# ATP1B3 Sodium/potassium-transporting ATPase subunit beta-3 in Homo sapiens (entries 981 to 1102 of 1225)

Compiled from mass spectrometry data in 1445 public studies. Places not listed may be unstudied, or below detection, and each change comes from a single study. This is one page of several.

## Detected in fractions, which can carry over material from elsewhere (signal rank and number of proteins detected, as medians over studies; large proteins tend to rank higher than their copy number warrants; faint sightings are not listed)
LS1034 cells, culture medium | #1600 of 5700 (1 study)

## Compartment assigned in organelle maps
plasma membrane | U2OS cells, MRC-5 cells, fibroblasts, HFFF2 cells, HCC827 cells, NCI-H322 cells, U251 cells, HEK293 cells, SGBS preadipocytes, iNeurons, CFBE41o- cells, A549 cells

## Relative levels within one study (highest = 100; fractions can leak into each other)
esophagus cancer cell lines 100, upper aerodigestive tract cancer cell lines 94, skin cancer cell lines 90, central nervous system cancer cell lines 80, down to biliary tract cancer cell lines 27
hCMEC/D3 cells plasma membrane 100, HBMEC/ciB cells plasma membrane 85, hCMEC/D3 cells crude membranes 50, HBMEC/ciB cells crude membranes 43
BT-549 cells 100, HCC70 cells 98, HCC1937 cells 81, SK-BR-3 cells 79, down to HCC1187 cells 47
HCC38 cells 100, BT-20 cells 81, CAL-51 cells 70, HCC1143 cells 64, down to MCF7 cells 49
BT-549 cells 100, HCC1937 cells 91, MDA-MB-468 cells 68, HCC1599 cells 64, down to MDA-MB-453 cells 49
hepatic stellate cells 100, liver sinusoidal endothelial cells 67, Kupffer cells 39
induced pluripotent stem cells 100, embryoid bodies 93, foreskin fibroblasts 45
RKO cells 100, induced pluripotent stem cells 72, HT-29 cells 35
TOM-1 cells cell surface 100, SEM cells cell surface 96, REH cells cell surface 85, BEL-1 cells cell surface 65, down to RS4;11 cells cell surface 27
PL-21 cells 100, NB4 cells 100, PLB-985 cells 97, HL-60 cells 96, down to SET-2 cells 43
SH-4 cells 100, G-361 cells 85, SK-MEL-3 cells 60, SK-MEL-1 cells 57, down to A375 cells 39
KYSE-270 cells 100, COR-L24 cells 53, SU.86.86 cells 32, TT cells 14
HFE cells 100, MKN cells 47
fractions of trophectoderm stem cells: extracellular vesicles 100, nanovesicles 8, whole 6
CAL-33 cells 100, HEK293T cells 51, SK-N-AS cells 39, Jurkat cells 26
stromal vascular fraction 100, white adipose tissue 79, adipocytes 49
HEK293T cells 100, RPE1 cells 88, HCT116 cells 82, U2OS cells 50
HuH-6 cells 100, Huh7 cells 71, PH5CH hepatocytes 69, SNU-387 cells 63, down to Hep3B cells 20
A431 cells 100, SK-MEL-2 cells 76, LPS141 cells 59, NCI-H1975 cells 41, down to MCF7 cells 20
HPAC cells 100, SW1990 cells 62, AsPC-1 cells 47, MIA PaCa-2 cells 40, down to PANC-1 cells 19
GAMG cells 100, LNCaP cells 90, MCF7 cells 59, Jurkat cells 58, down to A549 cells 18
PH5CM-LTb1 cells 100, Huh-6 cells 82, PH5CH-LTm cells 77, Huh7 cells 59, down to Hep3B cells 16
fractions of neural stem cells: nucleus 100, whole 47, cytosol 32
MCF-12F cells mitochondria 100, MDA-MB-231 cells mitochondria 10, T47D cells mitochondria 3
NOMO-1 cells 100, MOLM-16 cells 89, K562 cells 50
MCF10A cells 100, BT-549 cells 79, MDA-MB-231 cells 40
fractions of HEK293T cells: REEP5-positive ER membrane vesicles 100, microsomes 53, whole 25
fractions of MDA-MB-231 cells: large extracellular vesicles 100, motile vesicles 91, blebbisomes 48, small extracellular vesicles 25

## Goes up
PeS-9 (4 µM, 4 h) vs DMSO vehicle [human 22Rv1 prostate cancer cells]: quantified only in PeS-9 4 h (n=3)
actinomycin D + nutlin-3a vs untreated [human A549 lung carcinoma cells (lysate)]: 2.3× (n=3)
dexamethasone (1 µM, 48 h) vs untreated [human A549 lung adenocarcinoma cells]: 2.1× (n=4)
EBV infection (2 days) vs uninfected [primary B cells isolated from human peripheral blood and cultured]: 1.5× (n=3)
EBV infection (4 days) vs uninfected [primary B cells isolated from human peripheral blood and cultured]: 2.2× (n=3)
EBV infection (7 days) vs uninfected [primary B cells isolated from human peripheral blood and cultured]: 2.1× (n=3)
EBV infection (14 days) vs uninfected [primary B cells isolated from human peripheral blood and cultured]: 2× (n=3)
EBV infection (28 days) vs uninfected [primary B cells isolated from human peripheral blood and cultured]: 2.1× (n=3)
24 h after induction vs uninduced, both DMSO vehicle [chromatin fraction of human BLaER1 cells]: 1.5× (n=3)
adipogenic differentiation (14 days) vs undifferentiated [human bone marrow-derived mesenchymal stromal cells expanded in culture]: 2.2× (n=5)
DZNep vs vehicle, SARS-CoV-2 infected [primary normal human bronchial epithelial cells (NHBE) grown in culture]: 1.6× (n=6)
ERRα shRNA knockdown vs control shRNA [human Caki-1 clear cell renal carcinoma cells]: 1.7× (n=3)
96 h after BCR stimulation vs before stimulation [primary chronic lymphocytic leukemia B cells from peripheral blood of patients, cultured ex vivo]: 1.6× (n=6)
1% O2 vs 20% O2 for 7 days [primary human coronary artery endothelial cells cultured for 7 days]: 1.8× (n=5)
cortical organoids (IDMA medium) vs undifferentiated iPSCs [10-week cortical organoids differentiated from human induced pluripotent stem cells vs human induced pluripotent stem cells (UCLiOO017-A-1 line)]: 2.3× (n=3)
cortical organoids (BrainPhys medium) vs undifferentiated iPSCs [10-week cortical organoids differentiated from human induced pluripotent stem cells vs human induced pluripotent stem cells (UCLiOO017-A-1 line)]: 2× (n=3)
eosinophilic esophagitis vs healthy control [esophageal epithelial biopsies from adults]: 1.6× (n=10)
HSV-1 infection 48 h vs 0 h [human gingival fibroblasts cultured in vitro]: 1.5× (n=3)
HSV-1 infection 72 h vs 0 h [human gingival fibroblasts cultured in vitro]: 1.6× (n=3)
5 µM FRB44 vs untreated [patient-derived GNS166 glioma stem cells cultured as adherent neural stem cell cultures]: 1.5× (n=4)
YRDC knockdown vs control knockdown, both in high threonine medium [human GSC456 glioblastoma stem cells]: 1.3× (n=4)
filaggrin shRNA knockdown vs scrambled shRNA control [human HaCaT keratinocyte cells transduced with lentiviral shRNA]: 1.5× (n=4)
chloroquine vs untreated [human Hap1 cells]: 1.4× (n=2)
chloroquine vs untreated, both DDI2 knockout [human Hap1 cells]: 1.4× (n=2)
LYSET knockout vs wild type [lysosomes purified from human HEK293T cells]: 3.7× (n=3)
Torin2 (24 h) vs DMSO [human HMC3 microglial cells]: 1.7× (n=3)
9 days of differentiation vs undifferentiated iPSCs [human iPSC-derived NGN2-induced glial-free excitatory neurons (igNeurons) differentiated from iPSCs]: 1.6× (n=3)
day 40 neurons vs undifferentiated iPSCs [human iPSC-derived NGN2-induced glial-free excitatory neurons (igNeurons) differentiated from iPSCs]: 1.5× (n=3)
passage 0 vs day 17 of differentiation [human induced pluripotent stem cells differentiated into keratinocytes in culture]: 1.6× (n=5)
day 5 vs day 3 of doxycycline-induced NGN3 differentiation [human NGN3-inducible iPSC-derived neurons (NGN3m line) differentiated in culture]: 1.5× (n=3)
day 4 of differentiation vs day 0 iPSCs [human Ff-I01 iPSCs differentiated into hepatocyte-like cells in 2D culture]: 1.4× (n=2)
day 7 of differentiation vs day 0 iPSCs [human Ff-I01 iPSCs differentiated into hepatocyte-like cells in 2D culture]: 1.9× (n=3)
day 9 of differentiation vs day 0 iPSCs [human Ff-I01 iPSCs differentiated into hepatocyte-like cells in 2D culture]: 1.8× (n=3)
day 11 of differentiation vs day 0 iPSCs [human Ff-I01 iPSCs differentiated into hepatocyte-like cells in 2D culture]: 1.6× (n=3); this study has 2 more such comparisons
basal-out suspension culture vs Matrigel culture, both in differentiation medium for 6 days [human jejunal enteroids derived from adult stem cells]: 2.1× (n=4)
apical-out suspension culture vs Matrigel culture, both in differentiation medium for 6 days [human jejunal enteroids derived from adult stem cells]: 4.2× (n=4)
MYLIP knockdown vs non-targeting control [lysosomes isolated by Lyso-IP from human K562 CRISPRi cells (total lysosomal extract)]: 1.3× (n=3)
ATP6V1E1 knockdown vs non-targeting control [lysosomes isolated by Lyso-IP from human K562 CRISPRi cells (total lysosomal extract)]: 1.8× (n=3)
imatinib-resistant ImR vs parental K562, both drug-free [human K562 chronic myeloid leukemia cells and their imatinib-resistant derivative ImR]: 1.3× (n=4)
differentiation day 1 (24 h) vs proliferating myoblasts (day -1) [immortalized human KM155C25 skeletal muscle satellite cells]: 1.5× (n=3)
differentiation day 2 (48 h) vs proliferating myoblasts (day -1) [immortalized human KM155C25 skeletal muscle satellite cells]: 1.4× (n=3)
differentiation day 3 (72 h) vs proliferating myoblasts (day -1) [immortalized human KM155C25 skeletal muscle satellite cells]: 1.5× (n=3)
differentiation day 4 (96 h) vs proliferating myoblasts (day -1) [immortalized human KM155C25 skeletal muscle satellite cells]: 1.5× (n=3)
hepatocellular carcinoma tumor vs adjacent non-tumor tissue [liver tissue from patients with hepatocellular carcinoma]: 5× (n=124)
hepatocellular carcinoma tumor vs matched adjacent non-tumor tissue [liver tissue of hepatocellular carcinoma patients]: 3.4× (n=8)
lymphocyte-rich hepatocellular carcinoma vs adjacent normal tissue [formalin-fixed paraffin-embedded liver tissue from patients with hepatocellular carcinoma]: 3.3× (n=13)
hepatocellular carcinoma tumor vs adjacent non-tumorous liver [immune cell-depleted cell pellets (tumor, hepatocyte and stromal cells) from liver tissue of patients with hepatocellular carcinoma]: 4.5× (n=29)
10 nM R1881 vs ethanol vehicle [human LNCaP cells grown in charcoal-stripped serum medium]: 1.7× (n=3)
squamous cell carcinoma vs adenocarcinoma [early-stage non-small cell lung cancer tumours]: 1.5× (n=32)
squamous cell carcinoma vs adenocarcinoma [primary non-small cell lung tumours from patients]: 1.8× (n=24)
long-term estrogen-deprived (LTED) vs parental, both serum-starved and unstimulated [human MCF7 breast cancer cells]: 1.5× (n=3)
tamoxifen-resistant (TAMR) vs parental, both serum-starved and unstimulated [human MCF7 breast cancer cells]: 2.6× (n=3)
long-term estrogen-deprived (LTED) cells in their own estrogen-free medium vs parental cells in normal medium [human MCF7 breast cancer cells]: 1.8× (n=3)
tamoxifen-resistant (TAMR) cells with 4-hydroxytamoxifen vs parental cells in normal medium [human MCF7 breast cancer cells]: 2× (n=3)
long-term estrogen deprivation vs parental regular medium [human MCF7 breast cancer cells]: 1.6× (n=3)
COX4I1 sgRNA vs control sgRNA [mitochondria isolated from human MOLM-13 Cas9-expressing leukemia cells]: 1.4× (n=3)
100 nM crenolanib vs DMSO control [extracellular vesicles secreted by human MOLM-14 acute myeloid leukemia cells]: 1.5× (n=3)
M1 polarization (LPS + IFN-gamma) vs M2 polarization (IL-4 + IL-13) [in vitro polarized macrophages derived from blood monocytes of healthy donors]: 2× (n=3)
CAF-induced MDSC vs immature dendritic cells [monocyte-derived myeloid cells from healthy human blood donors]: 3.7× (n=3)
RMC-7977 (168 h) vs DMSO [human PANC-1 pancreatic cancer cells]: 1.6× (n=3)
5 uM brequinar (24 h) vs DMSO [human PaTu-8988T pancreatic cancer cells]: 1.5× (n=3)
12 h after enzymatic dissociation vs undissociated monolayer [human induced pluripotent stem cell-derived retinal pigment epithelium monolayers]: 1.6× (n=3)
48 h after enzymatic dissociation vs undissociated monolayer [human induced pluripotent stem cell-derived retinal pigment epithelium monolayers]: 1.7× (n=3)
heterozygous USP7 knockout vs wild type, differentiated [human SH-SY5Y neuroblastoma cells]: 1.5× (n=3)
differentiation for 10 days vs undifferentiated, wild type [human SH-SY5Y neuroblastoma cells]: 1.9× (n=3)
TNF plus cycloheximide (4 h) vs before treatment [culture supernatant of human THP-1 cells]: 3.7× (n=4)
TNF plus cycloheximide (24 h) vs before treatment [culture supernatant of human THP-1 cells]: 2.8× (n=4)
MVA infection (12 h) vs mock-infected (12 h) [PMA-differentiated human THP-1 macrophages]: 1.3× (n=2)
DON vs untreated [human U937 promonocytic cells]: 1.3× (n=3)
TBXT-inhibiting DARPin D4 vs control DARPin E3_5, both with non-targeting sgRNA [human UM-Chor1 chordoma cells expressing Cas9]: 1.8× (n=3)
etoposide-resistant WERI-ETOR vs parental WERI-RB1 [human WERI-RB1 retinoblastoma cells]: 2.7× (n=5)

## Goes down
22Rv1 prostate cancer cells vs benign RWPE-1 cells, both in MEM [human 22Rv1 prostate cancer cells vs human RWPE-1 benign prostate epithelial cells]: 2.6× (n=3)
term vs second trimester gestation [extracellular vesicles isolated from human amniotic fluid]: 1.6× (n=6)
SARS-CoV-2 infection vs mock, both vehicle-treated [primary normal human bronchial epithelial cells (NHBE) grown in culture]: 1.8× (n=6)
hESC-macrophage engraftment vs no macrophages, day 3 [engineered cardiac microtissues from human embryonic stem cell-derived cardiomyocytes and fibroblasts]: 1.6× (n=7)
day 25 vs day 0 of differentiation [human cerebral organoids derived from stem cells]: 1.3× (n=4)
day 43 vs day 0 of differentiation [human cerebral organoids derived from stem cells]: 1.4× (n=4)
day 70 vs day 0 of differentiation [human cerebral organoids derived from stem cells]: 1.4× (n=4)
day 120 vs day 0 of differentiation [human cerebral organoids derived from stem cells]: 1.5× (n=4)
colon tumour vs non-tumour mucosa [extracellular vesicles isolated from the interstitium of human colon tissue]: 2.1× (n=10)
30 days of differentiation vs undifferentiated stem cells [human neocortex-derived neuroepithelial stem cell cultures]: 1.6× (n=3)
90 days of differentiation vs undifferentiated stem cells [human neocortex-derived neuroepithelial stem cell cultures]: 2.1× (n=3)
embryoid body differentiation vs undifferentiated stem cells [embryoid bodies differentiated from human H9 embryonic stem cells vs human H9 embryonic stem cells]: 1.5× (n=3)
DRESS vs healthy skin [pan-cytokeratin-positive keratinocytes laser-microdissected from FFPE skin biopsies of people]: 1.9× (n=5)
toxic epidermal necrolysis vs healthy skin [pan-cytokeratin-positive keratinocytes laser-microdissected from FFPE skin biopsies of people]: 2.1× (n=5)
Barrett's esophagus vs normal esophagus [esophageal biopsies from humans]: 3.6× (n=5)
COX6B1 knockout vs wild type [human HEK293 cells]: 1.5× (n=3)
ATP5F1B knockout vs wild type [human HEK293 cells]: 1.7× (n=3)
POMGNT1 knockout vs wild type [human HEK293T cells]: 2× (n=5)
ATRA (10 µM, 72 h) vs no ATRA, wild type [human HL-60 cells]: 1.6× (n=2)
25 µM mitragynine (24 h) vs DMSO vehicle [human HT-29 colorectal adenocarcinoma cells]: 1.7× (n=5)
induced hepatocytes vs iPSCs, both control [induced hepatocytes differentiated from human iPSCs in culture vs human induced pluripotent stem cells]: 2.1× (n=5)